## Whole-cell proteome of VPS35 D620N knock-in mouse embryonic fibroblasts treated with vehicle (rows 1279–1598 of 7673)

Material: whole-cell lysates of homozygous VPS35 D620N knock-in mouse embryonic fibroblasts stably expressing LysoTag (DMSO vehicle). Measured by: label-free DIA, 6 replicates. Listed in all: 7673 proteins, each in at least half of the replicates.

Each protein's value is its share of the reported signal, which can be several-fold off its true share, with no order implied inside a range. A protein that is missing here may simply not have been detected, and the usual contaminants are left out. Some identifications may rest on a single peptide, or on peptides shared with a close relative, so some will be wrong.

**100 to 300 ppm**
gene name	protein id	name
Aacs	Q9D2R0	Acetoacetyl-CoA synthetase
Abcg2	Q7TMS5	Broad substrate specificity ATP-binding cassette transporter ABCG2
Abhd11	Q8K4F5	sn-1-specific diacylglycerol lipase ABHD11
Abi1	Q8CBW3	Abl interactor 1
Acbd3	Q8BMP6	Golgi resident protein GCP60
Acot13	Q9CQR4	Acyl-coenzyme A thioesterase 13
Acox1	Q9R0H0	Peroxisomal acyl-coenzyme A oxidase 1
Acsf2	Q8VCW8	Medium-chain acyl-CoA ligase ACSF2, mitochondrial
Ahctf1	Q8CJF7	Protein ELYS
Ahsa1	Q8BK64	Activator of 90 kDa heat shock protein ATPase homolog 1
Akr1e2	Q9DCT1	1,5-anhydro-D-fructose reductase
Ampd2	Q9DBT5	AMP deaminase 2
Anp32a	O35381	Acidic leucine-rich nuclear phosphoprotein 32 family member A
Anxa4	P97429	Annexin A4
Apool	Q78IK4	MICOS complex subunit Mic27
App	P12023	Amyloid-beta precursor protein
Arf6	P62331	ADP-ribosylation factor 6
Arhgef2	Q60875	Rho guanine nucleotide exchange factor 2
Arl1	P61211	ADP-ribosylation factor-like protein 1
Atad3a	Q925I1	ATPase family AAA domain-containing protein 3A
Atp2b1	G5E829	Plasma membrane calcium-transporting ATPase 1
Atp5if1	O35143	ATPase inhibitor, mitochondrial
Bak1	O08734	Bcl-2 homologous antagonist/killer
Brd4	Q9ESU6	Bromodomain-containing protein 4
Ccar2	Q8VDP4	Cell cycle and apoptosis regulator protein 2
Cdh2	P15116	Cadherin-2
Chtop	Q9CY57	Chromatin target of PRMT1 protein
Cisd1	Q91WS0	CDGSH iron-sulfur domain-containing protein 1
Ckap5	A2AGT5	Cytoskeleton-associated protein 5
Clint1	Q99KN9	Clathrin interactor 1
Clptm1	Q8VBZ3	Putative lipid scramblase CLPTM1
Cnih4	Q9CX13	Protein cornichon homolog 4
Cnn1	Q08091	Calponin-1
Cnpy4	Q8BQ47	Protein canopy homolog 4
Comt	O88587	Catechol O-methyltransferase
Cope	O89079	Coatomer subunit epsilon
Cops5	O35864	COP9 signalosome complex subunit 5
Cops6	O88545	COP9 signalosome complex subunit 6
Cstf3	Q99LI7	Cleavage stimulation factor subunit 3
Dbn1	Q9QXS6	Drebrin
Dbt	P53395	Lipoamide acyltransferase component of branched-chain alpha-keto acid dehydrogenase complex, mitochondrial
Dcakd	Q8BHC4	Dephospho-CoA kinase domain-containing protein
Ddah1	Q9CWS0	N(G),N(G)-dimethylarginine dimethylaminohydrolase 1
Ddx27	Q921N6	Probable ATP-dependent RNA helicase DDX27
Dhrs4	Q99LB2	Dehydrogenase/reductase SDR family member 4
Dnaja3	Q99M87	DnaJ homolog subfamily A member 3, mitochondrial
Dnm1l	Q8K1M6	Dynamin-1-like protein
Dnpep	Q9Z2W0	Aspartyl aminopeptidase
Dpm1	O70152	Dolichol-phosphate mannosyltransferase subunit 1
Dync1li1	Q8R1Q8	Cytoplasmic dynein 1 light intermediate chain 1
Eea1	Q8BL66	Early endosome antigen 1
Efemp2	Q9WVJ9	EGF-containing fibulin-like extracellular matrix protein 2
Ehd4	Q9EQP2	EH domain-containing protein 4
Eif3k	Q9DBZ5	Eukaryotic translation initiation factor 3 subunit K
Emc2	Q9CRD2	ER membrane protein complex subunit 2
Emc3	Q99KI3	ER membrane protein complex subunit 3
Erlin2	Q8BFZ9	Erlin-2
Ero1a	Q8R180	ERO1-like protein alpha
Exosc8	Q9D753	Exosome complex component RRP43
FAM120A	Q6A0A9	Constitutive coactivator of PPAR-gamma-like protein 1
Fen1	P39749	Flap endonuclease 1
Flii	Q9JJ28	Protein flightless-1 homolog
Fndc3b	Q6NWW9	Fibronectin type III domain-containing protein 3B
Fto	Q8BGW1	Alpha-ketoglutarate-dependent dioxygenase FTO
Ftsj3	Q9DBE9	pre-rRNA 2'-O-ribose RNA methyltransferase FTSJ3
G3bp2	P97379	Ras GTPase-activating protein-binding protein 2
G6pdx	Q00612	Glucose-6-phosphate 1-dehydrogenase X
Gatad2b	Q8VHR5	Transcriptional repressor p66-beta
Gba1	P17439	Lysosomal acid glucosylceramidase
Get3	O54984	ATPase GET3
Gm2a	Q60648	Ganglioside GM2 activator
Gmps	Q3THK7	GMP synthase [glutamine-hydrolyzing]
Golga2	Q921M4	Golgin subfamily A member 2
Gpd2	Q64521	Glycerol-3-phosphate dehydrogenase, mitochondrial
Gps1	Q99LD4	COP9 signalosome complex subunit 1
Gpx8	Q9D7B7	Probable glutathione peroxidase 8
Grb10	Q60760	Growth factor receptor-bound protein 10
Gstp1	P19157	Glutathione S-transferase P 1
H2-D1	P01899	H-2 class I histocompatibility antigen, D-B alpha chain
Hars2	Q99KK9	Histidine--tRNA ligase, mitochondrial
Hccs	P53702	Holocytochrome c-type synthase
Hck	P08103	Tyrosine-protein kinase HCK
Heatr3	Q8BQM4	HEAT repeat-containing protein 3
Hmox1	P14901	Heme oxygenase 1
Hmox2	O70252	Heme oxygenase 2
Hnrnpll	Q921F4	Heterogeneous nuclear ribonucleoprotein L-like
Hnrnpul1	Q8VDM6	Heterogeneous nuclear ribonucleoprotein U-like protein 1
Idh1	O88844	Isocitrate dehydrogenase [NADP] cytoplasmic
Impa1	O55023	Inositol monophosphatase 1
Irf2bp2	E9Q1P8	Interferon regulatory factor 2-binding protein 2
Isg15	Q64339	Ubiquitin-like protein ISG15
Krtcap2	Q5RL79	Dolichyl-diphosphooligosaccharide--protein glycosyltransferase subunit KCP2
Ktn1	Q61595	Kinectin
Lgals3bp	Q07797	Galectin-3-binding protein
Lin7c	O88952	Protein lin-7 homolog C
Litaf	Q9JLJ0	Lipopolysaccharide-induced tumor necrosis factor-alpha factor homolog
Lnpep	Q8C129	Leucyl-cystinyl aminopeptidase
Lrpap1	P55302	Alpha-2-macroglobulin receptor-associated protein
Lrrc8c	Q8R502	Volume-regulated anion channel subunit LRRC8C
Lsm2	O35900	U6 snRNA-associated Sm-like protein LSm2
Lss	Q8BLN5	Lanosterol synthase
Luc7l3	Q5SUF2	Luc7-like protein 3
Lyar	Q08288	Cell growth-regulating nucleolar protein
Mad2l1	Q9Z1B5	Mitotic spindle assembly checkpoint protein MAD2A
Maob	Q8BW75	Amine oxidase [flavin-containing] B
Mbnl2	Q8C181	Muscleblind-like protein 2
Mboat1	Q8BH98	Membrane-bound glycerophospholipid O-acyltransferase 1
Metap1	Q8BP48	Methionine aminopeptidase 1
Mogs	Q80UM7	Mannosyl-oligosaccharide glucosidase
Mrpl15	Q9CPR5	Large ribosomal subunit protein uL15m
Mrps16	Q9CPX7	Small ribosomal subunit protein bS16m
Mrps31	Q61733	Small ribosomal subunit protein mS31
Mtarc2	Q922Q1	Mitochondrial amidoxime reducing component 2
Mtch1	Q791T5	Mitochondrial carrier homolog 1
Mthfd2	P18155	Bifunctional methylenetetrahydrofolate dehydrogenase/cyclohydrolase, mitochondrial
Mug1	P28665	Murinoglobulin-1
Ncbp1	Q3UYV9	Nuclear cap-binding protein subunit 1
Nckap1	P28660	Nck-associated protein 1
Ndufa11	Q9D8B4	NADH dehydrogenase [ubiquinone] 1 alpha subcomplex subunit 11
Ndufa9	Q9DC69	NADH dehydrogenase [ubiquinone] 1 alpha subcomplex subunit 9, mitochondrial
Ndufb11	O09111	NADH dehydrogenase [ubiquinone] 1 beta subcomplex subunit 11, mitochondrial
Ndufb9	Q9CQJ8	NADH dehydrogenase [ubiquinone] 1 beta subcomplex subunit 9
Ndufs8	Q8K3J1	NADH dehydrogenase [ubiquinone] iron-sulfur protein 8, mitochondrial
Nfkb2	Q9WTK5	Nuclear factor NF-kappa-B p100 subunit
Nid1	P10493	Nidogen-1
Nol11	Q8BJW5	Nucleolar protein 11
Nop16	Q9CPT5	Nucleolar protein 16
Nsun2	Q1HFZ0	RNA cytosine C(5)-methyltransferase NSUN2
Nup107	Q8BH74	Nuclear pore complex protein Nup107
Nup35	Q8R4R6	Nucleoporin NUP35
Nup88	Q8CEC0	Nuclear pore complex protein Nup88
Otub1	Q7TQI3	Ubiquitin thioesterase OTUB1
Pafah1b2	Q61206	Platelet-activating factor acetylhydrolase IB subunit alpha2
Pdxdc1	Q99K01	Pyridoxal-dependent decarboxylase domain-containing protein 1
Pes1	Q9EQ61	Pescadillo homolog
Pfas	Q5SUR0	Phosphoribosylformylglycinamidine synthase
Picalm	Q7M6Y3	Phosphatidylinositol-binding clathrin assembly protein
Pik3c2a	Q61194	Phosphatidylinositol 4-phosphate 3-kinase C2 domain-containing subunit alpha
Pkd2	O35245	Polycystin-2
Plxnb2	B2RXS4	Plexin-B2
Polr2b	Q8CFI7	DNA-directed RNA polymerase II subunit RPB2
Popdc3	Q9ES81	Popeye domain-containing protein 3
Ppie	Q9QZH3	Peptidyl-prolyl cis-trans isomerase E
Ppp1r12a	Q9DBR7	Protein phosphatase 1 regulatory subunit 12A
Prpf6	Q91YR7	Pre-mRNA-processing factor 6
Prrc2c	Q3TLH4	Protein PRRC2C
Psmb3	Q9R1P1	Proteasome subunit beta type-3
Psph	Q99LS3	Phosphoserine phosphatase
Ptpn1	P35821	Tyrosine-protein phosphatase non-receptor type 1
Ptpn11	P35235	Tyrosine-protein phosphatase non-receptor type 11
Ptrh2	Q8R2Y8	Peptidyl-tRNA hydrolase 2, mitochondrial
Pttg1ip	Q8R143	Pituitary tumor-transforming gene 1 protein-interacting protein
Pum3	Q8BKS9	Pumilio homolog 3
Pus1	Q9WU56	Pseudouridylate synthase 1 homolog
Rab3a	P63011	Ras-related protein Rab-3A
Rab8a	P55258	Ras-related protein Rab-8A
Ralb	Q9JIW9	Ras-related protein Ral-B
Sec16a	E9QAT4	Protein transport protein Sec16A
Sec23ip	Q6NZC7	SEC23-interacting protein
Slc25a20	Q9Z2Z6	Mitochondrial carnitine/acylcarnitine carrier protein
Slc2a1	P17809	Solute carrier family 2, facilitated glucose transporter member 1
Slc4a10	Q5DTL9	Sodium-driven chloride bicarbonate exchanger
Slc7a1	Q09143	High affinity cationic amino acid transporter 1
Smu1	Q3UKJ7	WD40 repeat-containing protein SMU1
Smurf1	Q9CUN6	E3 ubiquitin-protein ligase SMURF1
Snrpc	Q62241	U1 small nuclear ribonucleoprotein C
Snx2	Q9CWK8	Sorting nexin-2
Spr	Q64105	Sepiapterin reductase
Sqor	Q9R112	Sulfide:quinone oxidoreductase, mitochondrial
Srp14	P16254	Signal recognition particle 14 kDa protein
Srp68	Q8BMA6	Signal recognition particle subunit SRP68
Srsf9	Q9D0B0	Serine/arginine-rich splicing factor 9
Stat3	P42227	Signal transducer and activator of transcription 3
Stim2	P83093	Stromal interaction molecule 2
Suclg2	Q9Z2I8	Succinate--CoA ligase [GDP-forming] subunit beta, mitochondrial
Tbl3	Q8C4J7	Transducin beta-like protein 3
Timm23	Q9WTQ8	Mitochondrial import inner membrane translocase subunit Tim23
Tln2	Q71LX4	Talin-2
Tm9sf4	Q8BH24	Transmembrane 9 superfamily member 4
Tmed4	Q8R1V4	Transmembrane emp24 domain-containing protein 4
Tmem126a	Q9D8Y1	Transmembrane protein 126A
Tmem201	A2A8U2	Transmembrane protein 201
Tmem97	Q8VD00	Sigma intracellular receptor 2
Tnpo1	Q8BFY9	Transportin-1
Tpd52l2	Q9CYZ2	Tumor protein D54
Ttn	A2ASS6	Titin
U2surp	Q6NV83	U2 snRNP-associated SURP motif-containing protein
Ube2l3	P68037	Ubiquitin-conjugating enzyme E2 L3
Ube2m	P61082	NEDD8-conjugating enzyme Ubc12
Ubr4	A2AN08	E3 ubiquitin-protein ligase UBR4
Uchl5	Q9WUP7	Ubiquitin carboxyl-terminal hydrolase isozyme L5
Umps	P13439	Uridine 5'-monophosphate synthase
Uqcr10	Q8R1I1	Cytochrome b-c1 complex subunit 9
Uso1	Q9Z1Z0	General vesicular transport factor p115
Usp10	P52479	Ubiquitin carboxyl-terminal hydrolase 10
Usp39	Q3TIX9	Ubiquitin carboxyl-terminal hydrolase 39
Usp5	P56399	Ubiquitin carboxyl-terminal hydrolase 5
Utp18	Q5SSI6	U3 small nucleolar RNA-associated protein 18 homolog
Wars1	P32921	Tryptophan--tRNA ligase, cytoplasmic
Yap1	P46938	Transcriptional coactivator YAP1
Yif1b	Q9CX30	Protein YIF1B
Ylpm1	Q9R0I7	YLP motif-containing protein 1
Yme1l1	O88967	ATP-dependent zinc metalloprotease YME1L1
Znf326	O88291	DBIRD complex subunit ZNF326

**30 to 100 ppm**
gene	protein id	description
Acat2	Q8CAY6	Acetyl-CoA acetyltransferase, cytosolic
Acsl3	Q9CZW4	Fatty acid CoA ligase Acsl3
Acsl4	Q9QUJ7	Long-chain-fatty-acid--CoA ligase 4
Adsl	P54822	Adenylosuccinate lyase
Ap1b1	O35643	AP-1 complex subunit beta-1
Aqr	Q8CFQ3	RNA helicase aquarius
Arfgap1	Q9EPJ9	ADP-ribosylation factor GTPase-activating protein 1
Asns	Q61024	Asparagine synthetase [glutamine-hydrolyzing]
Atp6v1g1	Q9CR51	V-type proton ATPase subunit G 1
Axl	Q00993	Tyrosine-protein kinase receptor UFO
Baz2a	Q91YE5	Bromodomain adjacent to zinc finger domain protein 2A
Bop1	P97452	Ribosome biogenesis protein BOP1
Camk2d	Q6PHZ2	Calcium/calmodulin-dependent protein kinase type II subunit delta
Clic4	Q9QYB1	Chloride intracellular channel protein 4
Col4a1	P02463	Collagen alpha-1(IV) chain
Cops4	O88544	COP9 signalosome complex subunit 4
Cops8	Q8VBV7	COP9 signalosome complex subunit 8
Coq6	Q8R1S0	Ubiquinone biosynthesis monooxygenase COQ6, mitochondrial
Crnkl1	P63154	Crooked neck-like protein 1
Cstb	Q62426	Cystatin-B
Cyb5a	P56395	Cytochrome b5
Cyb5r1	Q9DB73	NADH-cytochrome b5 reductase 1
Dctn1	O08788	Dynactin subunit 1
Ddx42	Q810A7	ATP-dependent RNA helicase DDX42
Ddx46	Q569Z5	Probable ATP-dependent RNA helicase DDX46
Dnajc10	Q9DC23	DnaJ homolog subfamily C member 10
Dnajc7	Q9QYI3	DnaJ homolog subfamily C member 7
Ebna1bp2	Q9D903	Probable rRNA-processing protein EBP2
Eci2	Q9WUR2	Enoyl-CoA delta isomerase 2
Eef1a2	P62631	Elongation factor 1-alpha 2
Eif4e2	Q8BMB3	Eukaryotic translation initiation factor 4E type 2
Elob	P62869	Elongin-B
Epb41l3	Q9WV92	Band 4.1-like protein 3
Ercc6	F8VPZ5	DNA excision repair protein ERCC-6
Gas2	P11862	Growth arrest-specific protein 2
Gatad2a	Q8CHY6	Transcriptional repressor p66 alpha
Gtf2i	Q9ESZ8	General transcription factor II-I
Hexa	P29416	Beta-hexosaminidase subunit alpha
Hspbap1	Q8BK58	HSPB1-associated protein 1
Igf2bp3	Q9CPN8	Insulin-like growth factor 2 mRNA-binding protein 3
Imp4	Q8VHZ7	U3 small nucleolar ribonucleoprotein protein IMP4
Itpr3	P70227	Inositol 1,4,5-trisphosphate-gated calcium channel ITPR3
Kif22	Q3V300	Kinesin-like protein KIF22
Kif4	P33174	Chromosome-associated kinesin KIF4
Lclat1	Q3UN02	Lysocardiolipin acyltransferase 1
Letm1	Q9Z2I0	Mitochondrial proton/calcium exchanger protein
Lnpk	Q7TQ95	Endoplasmic reticulum junction formation protein lunapark
Magt1	Q9CQY5	Dolichyl-diphosphooligosaccharide--protein glycosyltransferase subunit MAGT1
Map1lc3b	Q9CQV6	Microtubule-associated protein 1 light chain 3 beta
Mecr	Q9DCS3	Enoyl-[acyl-carrier-protein] reductase, mitochondrial
Mical1	Q8VDP3	[F-actin]-monooxygenase MICAL1
Mrpl40	Q9Z2Q5	Large ribosomal subunit protein mL40
Mrpl9	Q99N94	Large ribosomal subunit protein bL9m
Mvp	Q9EQK5	Major vault protein
Naa50	Q6PGB6	N-alpha-acetyltransferase 50
Nans	Q99J77	N-acetylneuraminate-9-phosphate synthase
Nasp	Q99MD9	Nuclear autoantigenic sperm protein
Ndufa12	Q7TMF3	NADH dehydrogenase [ubiquinone] 1 alpha subcomplex subunit 12
Ndufs6	P52503	NADH dehydrogenase [ubiquinone] iron-sulfur protein 6, mitochondrial
Nrm	Q8VC65	Nurim
Nrp1	P97333	Neuropilin-1
Nsa2	Q9CR47	Ribosome biogenesis protein NSA2 homolog
Nup133	Q8R0G9	Nuclear pore complex protein Nup133
Nup85	Q8R480	Nuclear pore complex protein Nup85
Nxf1	Q99JX7	Nuclear RNA export factor 1
Ogt	Q8CGY8	UDP-N-acetylglucosamine--peptide N-acetylglucosaminyltransferase 110 kDa subunit
Parva	Q9EPC1	Alpha-parvin
Pbrm1	Q8BSQ9	Protein polybromo-1
Pdk3	Q922H2	[Pyruvate dehydrogenase (acetyl-transferring)] kinase isozyme 3, mitochondrial
Pfdn2	O70591	Prefoldin subunit 2
Pgam5	Q8BX10	Serine/threonine-protein phosphatase PGAM5, mitochondrial
Plbd2	Q3TCN2	Putative phospholipase B-like 2
Pmpca	Q9DC61	Mitochondrial-processing peptidase subunit alpha
Pno1	Q9CPS7	RNA-binding protein PNO1
Poldip3	Q8BG81	Polymerase delta-interacting protein 3
Polr1h	Q791N7	DNA-directed RNA polymerase I subunit RPA12
Polr2e	Q80UW8	DNA-directed RNA polymerases I, II, and III subunit RPABC1
Ppig	A2AR02	Peptidyl-prolyl cis-trans isomerase G
Ppp1r18	Q8BQ30	Phostensin
Pqbp1	Q91VJ5	Polyglutamine-binding protein 1
Prpf3	Q922U1	U4/U6 small nuclear ribonucleoprotein Prp3
Prpf40a	Q9R1C7	Pre-mRNA-processing factor 40 homolog A
Psap	Q61207	Prosaposin
Ptbp3	Q8BHD7	Polypyrimidine tract-binding protein 3
Ptgr3	Q8BGC4	Prostaglandin reductase-3
Pycr3	Q9DCC4	Pyrroline-5-carboxylate reductase 3
Racgap1	Q9WVM1	Rac GTPase-activating protein 1
Rfc3	Q8R323	Replication factor C subunit 3
Rrp12	Q6P5B0	RRP12-like protein
Rwdd4	Q9CPR1	RWD domain-containing protein 4
Samhd1	Q60710	Deoxynucleoside triphosphate triphosphohydrolase SAMHD1
Scd2	P13011	Stearoyl-CoA desaturase 2
Sgta	Q8BJU0	Small glutamine-rich tetratricopeptide repeat-containing protein alpha
Sigmar1	O55242	Sigma non-opioid intracellular receptor 1
Slc12a2	P55012	Solute carrier family 12 member 2
Smtn	Q921U8	Smoothelin
Src	P05480	Proto-oncogene tyrosine-protein kinase Src
Srrm1	Q52KI8	Serine/arginine repetitive matrix protein 1
Ssbp1	Q9CYR0	Single-stranded DNA-binding protein, mitochondrial
Sulf1	Q8K007	Extracellular sulfatase Sulf-1
Tcea1	P10711	Transcription elongation factor A protein 1
Tjp1	P39447	Tight junction protein 1
Tmem11	Q8BK08	Transmembrane protein 11, mitochondrial
Tmem165	P52875	Putative divalent cation/proton antiporter TMEM165
Tmtc3	Q8BRH0	Protein O-mannosyl-transferase TMTC3
Twf1	Q91YR1	Twinfilin-1
Txlna	Q6PAM1	Alpha-taxilin
Txnrd1	Q9JMH6	Thioredoxin reductase 1, cytoplasmic
Uba2	Q9Z1F9	SUMO-activating enzyme subunit 2
Ubtf	P25976	Nucleolar transcription factor 1
Uhrf1	Q8VDF2	E3 ubiquitin-protein ligase UHRF1
Utp25	Q8BTT6	U3 small nucleolar RNA-associated protein 25 homolog
Vamp8	O70404	Vesicle-associated membrane protein 8
Vrk1	Q80X41	Serine/threonine-protein kinase VRK1
Wdr18	Q4VBE8	WD repeat-containing protein 18
Zcchc8	Q9CYA6	Zinc finger CCHC domain-containing protein 8